**Itpr3 Inositol 1,4,5-trisphosphate-gated calcium channel ITPR3, Rattus norvegicus [Q63269]**

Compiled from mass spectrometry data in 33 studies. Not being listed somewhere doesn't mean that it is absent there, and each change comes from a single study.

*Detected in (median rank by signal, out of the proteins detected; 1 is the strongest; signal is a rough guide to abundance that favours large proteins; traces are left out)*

  cerebellum molecular layer — rank 430 of 5100 (1 study)
  cerebellar white matter — rank 650 of 4900 (1 study)
  R28 cells — rank 690 of 4200 (1 study)
  prostate — rank 940 of 3900 (1 study)
  trigeminal ganglion — rank 1200 of 4800 (1 study)
  C6 cells — rank 580 of 1100 (2 studies, 470 to 690)
  muscle — rank 770 of 1400 (1 study)
  cultured neuronal cells — rank 1800 of 6300 (1 study)
  biotube graft — rank 920 of 1600 (1 study)
  INS-1 832/13 cells — rank 1300 of 3200 (1 study)
  INS-1 cells — rank 1700 of 5000 (1 study)
  INS-1E cells — rank 2500 of 10000 (1 study)
  cochlea — rank 1200 of 2000 (1 study)
  PC12 cells — rank 1700 of 3600 (1 study)
  kidney — rank 2700 of 7300 (3 studies, 1600 to 4800)
  submandibular gland — rank 2200 of 4700 (1 study)
  bone marrow mesenchymal stromal cells — rank 2900 of 7300 (1 study)
  glomerulus — rank 2700 of 6200 (1 study)
  left atrium — rank 2700 of 5600 (1 study)
  left ventricle — rank 2700 of 5400 (1 study)
  right atrium — rank 2800 of 5700 (1 study)
  brain — rank 2900 of 5500 (2 studies, 1700 to 4000)
  cardiomyocytes — rank 3100 of 5500 (1 study)
  spinal cord — rank 3600 of 6200 (3 studies, 3300 to 4300)
  right ventricle — rank 3400 of 5300 (1 study)
  lung — rank 4100 of 7600 (2 studies, 3300 to 4800)
  testis — rank 3500 of 5600 (1 study)
  kidney tubules — rank 3800 of 5900 (1 study)
  heart — rank 4300 of 6700 (1 study)
  heart primordium — rank 4500 of 7200 (1 study)

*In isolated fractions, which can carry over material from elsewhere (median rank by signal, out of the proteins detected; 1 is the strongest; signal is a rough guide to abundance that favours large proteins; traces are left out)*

  L6 myoblasts, membranes — rank 88 of 6200 (1 study)
  INS-1E cells, membranes — rank 1100 of 9300 (1 study)
  INS-1E cells, nucleus — rank 2100 of 9300 (1 study)

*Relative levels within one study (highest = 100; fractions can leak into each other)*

  fractions of INS-1E cells: membranes 100, nucleus 53, whole 35, cytoplasm 5

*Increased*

  angiotumoroids of primary rat breast tumor cells co-cultured with adipose-derived microvascular fragments in low-attachment culture vs spheroids of primary rat breast tumor cells grown in low-attachment culture | angiotumoroid (tumor cells plus microvascular fragments) vs tumor cell spheroid | 1.9-fold (n=4)
  angiotumoroids of primary rat breast tumor cells co-cultured with adipose-derived microvascular fragments in low-attachment culture vs spheroids of rat adipose-derived microvascular fragments grown in low-attachment culture | angiotumoroid (tumor cells plus microvascular fragments) vs microvascular fragment spheroid | 3.3-fold (n=4)
  neonatal rat ventricular myocytes in culture | Tbx18 transduction vs GFP transduction | 2.4-fold (n=5)
  primary cells from DMBA-induced mammary tumours of female Wistar rats, expanded in culture | 3D spheroid culture vs 2D monolayer culture | 1.8-fold (n=5)

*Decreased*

  rat INS-1E insulinoma cells | palmitate 0.4 mM (4 h) vs untreated | 1.9-fold (n=2)
  membrane-enriched fraction of rat L6 myoblast cell line differentiated into myotubes | 3 days of differentiation vs undifferentiated myoblasts | 1.3-fold (n=3)
  membrane-enriched fraction of rat L6 myoblast cell line differentiated into myotubes | 7-day myotubes vs undifferentiated myoblasts | 2.2-fold (n=3)

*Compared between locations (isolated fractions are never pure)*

  Rattus norvegicus INS-1E cells | cytoplasm vs total lysate | 8.7-fold lower (n=3)
  Rattus norvegicus INS-1E cells | membrane fraction vs total lysate | 2.3-fold higher (n=3)
  Rattus norvegicus | tubules vs glomeruli, after ex vivo perifusion | 2.6-fold lower (n=3)
  Rattus norvegicus | skeletal muscle vs liver, both fresh frozen | 5.6-fold higher (n=4)